**PE 18:0_20:5**

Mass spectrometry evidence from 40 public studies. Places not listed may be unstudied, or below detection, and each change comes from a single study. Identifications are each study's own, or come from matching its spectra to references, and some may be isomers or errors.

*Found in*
blood plasma (Homo sapiens)  3 studies
liver (Mus musculus)  3 studies
A549 cells (Homo sapiens)  2 studies
left ventricle (Homo sapiens)  2 studies
Hep3B cells (Homo sapiens)  2 studies
brain (Mus musculus)  2 studies
white adipose tissue (Mus musculus)  2 studies
heart (Mus musculus)  2 studies
right ventricle (Ovis aries)  2 studies
17CM98 cells (Canis lupus familiaris)  1 study
Abram cells (Canis lupus familiaris)  1 study
Angus cells (Canis lupus familiaris)  1 study
Bliley cells (Canis lupus familiaris)  1 study
C2 cells (Canis lupus familiaris)  1 study
CML10C2 cells (Canis lupus familiaris)  1 study
CML6M cells (Canis lupus familiaris)  1 study
CMT12 cells (Canis lupus familiaris)  1 study
CMT27 cells (Canis lupus familiaris)  1 study
CTAC cells (Canis lupus familiaris)  1 study
Cindy-HSA cells (Canis lupus familiaris)  1 study
D17 cells (Canis lupus familiaris)  1 study
DH82 cells (Canis lupus familiaris)  1 study
Den-HSA cells (Canis lupus familiaris)  1 study
Gracie cells (Canis lupus familiaris)  1 study
HMPOS cells (Canis lupus familiaris)  1 study
Kinsey cells (Canis lupus familiaris)  1 study
McKinley cells (Canis lupus familiaris)  1 study
Moresco cells (Canis lupus familiaris)  1 study
Nike cells (Canis lupus familiaris)  1 study
OS24 cells (Canis lupus familiaris)  1 study
OSA8 cells (Canis lupus familiaris)  1 study
PARKS cells (Canis lupus familiaris)  1 study
SB cells (Canis lupus familiaris)  1 study
STSA-1 cells (Canis lupus familiaris)  1 study
Tyler1 cells (Canis lupus familiaris)  1 study
Tyler2 cells (Canis lupus familiaris)  1 study
Yamane cells (Canis lupus familiaris)  1 study
skeletal muscle (Danio rerio)  1 study
whole body (Haemonchus contortus)  1 study
HEK293 cells (Homo sapiens)  1 study
K562 cells (Homo sapiens)  1 study
iPSC-derived cardiomyocytes (Homo sapiens)  1 study
tongue (Homo sapiens)  1 study
subcutaneous adipose tissue (Homo sapiens)  1 study
visceral adipose tissue (Homo sapiens)  1 study
A549 cells (Homo sapiens with Rickettsia parkeri)  1 study
HCT116 spheroids (Homo sapiens)  1 study
HT-29 spheroids (Homo sapiens)  1 study
MCF-7 cells (Homo sapiens)  1 study
T-47D cells (Homo sapiens)  1 study
MIA PaCa-2 cells (Homo sapiens)  1 study
RCC4 cells (Homo sapiens)  1 study
MCF10A cells (Homo sapiens)  1 study
liver (Macaca fascicularis)  1 study
blood serum (Macaca fascicularis)  1 study
hepatic portal vein serum (Macaca fascicularis)  1 study
C2C12 cells (Mus musculus)  1 study
adrenal gland (Mus musculus)  1 study
brown adipose tissue (Mus musculus)  1 study
kidney (Mus musculus)  1 study
small intestine (Mus musculus)  1 study
bone marrow-derived macrophages (Mus musculus)  1 study
embryonic fibroblasts (Mus musculus)  1 study
lung airways (Mus musculus)  1 study
blood serum (Mus musculus)  1 study
mPDAC1 cells (Mus musculus)  1 study
pancreatic cancer cells (Mus musculus)  1 study
spleen (Myotis lucifugus)  1 study
spleen (Myotis lucifugus with Pseudogymnoascus destructans)  1 study
white adipose tissue (Myotis lucifugus)  1 study
blood serum (Rattus norvegicus)  1 study
gastrocnemius muscle (Rattus norvegicus)  1 study
kidney (Rattus norvegicus)  1 study
liver (Rattus norvegicus)  1 study
brown adipose tissue (Rattus norvegicus)  1 study
optic chiasm (Xenopus laevis)  1 study
optic tectum (Xenopus laevis)  1 study

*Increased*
pansteatitis vs healthy, in males — adipose tissue of wild-caught male Mozambique tilapia from Loskop Dam — 1.9x (n=9)
Fads2 knockout vs wild type — adrenal gland of 8-10 week old male C57BL/6J mice — 5.6x (n=3)
TLR2 ligand (24 h) vs untreated — bone marrow-derived macrophages differentiated in culture from C57BL/6J mice — 1.8x (n=4)
TLR4 ligand (24 h) vs untreated — bone marrow-derived macrophages differentiated in culture from C57BL/6J mice — 1.5x (n=4)
TLR7 ligand (24 h) vs untreated — bone marrow-derived macrophages differentiated in culture from C57BL/6J mice — 2.1x (n=4)
TLR9 ligand (24 h) vs untreated — bone marrow-derived macrophages differentiated in culture from C57BL/6J mice — 2.2x (n=4); this study has 4 more such comparisons
Fads2 knockout vs wild type — brain of 8-10 week old male C57BL/6J mice — 3.2x (n=3)
Fads2 knockout vs wild type — brown adipose tissue of 8-10 week old male C57BL/6J mice — 2x (n=3)
Fads2 knockout vs wild type — kidney of 8-10 week old male C57BL/6J mice — 3.3x (n=3)
Fads2 knockout vs wild type — liver of 8-10 week old male C57BL/6J mice — 1.8x (n=3)
omega-6/omega-3 ratio 1:2 vs 1:1 supplementation, in wild-type cells — human MCF-10A mammary epithelial cells — 1.7x (n=5)
omega-6/omega-3 ratio 1:2 vs 1:1 supplementation, in PIK3CA H1047R/+ cells — human MCF-10A mammary epithelial cells — 1.5x (n=5)
giredestrant (14 days) vs DMSO — human MCF-7 breast cancer cells — 2.3x (n=4)
giredestrant (1 nM, 7 days) vs DMSO — human MCF-7 breast cancer cells — 1.8x (n=4)
palbociclib (200 nM, 7 days) vs DMSO — human T-47D breast cancer cells — 1.6x (n=4)
giredestrant plus palbociclib (7 days) vs DMSO — human T-47D breast cancer cells — 2.2x (n=4)

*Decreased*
oleic acid (24 h) vs basal medium, in wild-type PNPLA3 cells — human Hep3B cells expressing wild-type PNPLA3 — 2.1x (n=12)
oleic acid (24 h) vs basal medium, in PNPLA3(I148M) cells — human Hep3B cells expressing PNPLA3(I148M) — 2.3x (n=12)
chronic 10% CCl4 vs olive oil control — liver of adult male mice — 1.7x (n=6)
omega-6/omega-3 ratio 10:1 vs 1:1 supplementation, in PIK3CA H1047R/+ cells — human MCF-10A mammary epithelial cells — 8.4x (n=5)
arginine supplementation (1.149 mM) vs none, in TIFM with lipid-replete serum — KrasG12D; Trp53-null mouse pancreatic ductal adenocarcinoma cells (mPDAC1) cultured in TIFM supplemented with 1.149 mM arginine vs KrasG12D; Trp53-null mouse pancreatic ductal adenocarcinoma cells (mPDAC1) cultured in TIFM — 1.6x (n=3)